Q8SDA7, PHIKZ055 in Pseudomonas phage phiKZ

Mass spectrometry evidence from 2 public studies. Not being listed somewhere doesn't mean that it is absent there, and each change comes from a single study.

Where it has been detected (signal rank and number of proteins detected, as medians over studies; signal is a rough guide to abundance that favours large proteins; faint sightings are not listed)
- cultured cells (Pseudomonas aeruginosa with Pseudomonas phage phiKZ); rank 760 of 3000 (2 studies, 250 to 1300)

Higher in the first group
- phiKZ infection (5 min) vs uninfected, without Juk, in Pseudomonas aeruginosa cells grown in culture: 7.3x (n=3)

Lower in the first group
- Juk-expressing vs Juk-lacking cells, both infected with phiKZ for 5 min, in Pseudomonas aeruginosa cells grown in culture: 4.9x (n=3)